== ppfr-1 – Serine/threonine-protein phosphatase 4 regulatory subunit 1, Caenorhabditis elegans [G5ECH5] ==

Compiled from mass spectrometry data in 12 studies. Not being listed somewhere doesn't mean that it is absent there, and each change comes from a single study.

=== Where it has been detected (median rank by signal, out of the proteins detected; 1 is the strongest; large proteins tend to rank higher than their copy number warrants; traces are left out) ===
• young adult [#1300 of 5400 (1 study)]
• whole animal [#2400 of 5500 (2 studies)]
• whole organism [#3000 of 5100 (3 studies, 2800 to 3600)]
• whole body [#3400 of 5200 (4 studies, 2900 to 3500)]

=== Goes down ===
• UV-B (60 mJ/cm2, 6 h) vs mock treatment, in whole L1 larvae of Caenorhabditis elegans (wild type N2): 2x (n=5)
• UV-B (60 mJ/cm2, 6 h) vs mock treatment, in whole L1 larvae of Caenorhabditis elegans lin-52(n771) mutants: 2x (n=5)
• day 5 vs day 1 of adulthood, wild type, in whole adult C. elegans worms: 1.8x (n=4)
• day 15 vs day 1 of adulthood, wild type, in whole adult C. elegans worms: 2.1x (n=4)